## I79_013109 UDP-N-acetylhexosamine pyrophosphorylase, Cricetulus griseus

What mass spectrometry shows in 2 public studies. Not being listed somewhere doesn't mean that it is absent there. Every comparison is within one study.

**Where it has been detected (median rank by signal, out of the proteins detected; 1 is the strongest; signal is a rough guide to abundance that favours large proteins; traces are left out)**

CHO cells: rank 340 of 1100 (1 study)
CHO-K1 cells: rank 370 of 910 (1 study)

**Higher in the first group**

CHO DP-12 cells in fed-batch suspension culture, day 6; concentrated feed (hyperosmolality) vs control medium addition, day 6: 1.9× (n=4)
CHO DP-12 cells in fed-batch suspension culture, day 8; concentrated feed (hyperosmolality) vs control medium addition, day 8: 2.2× (n=4)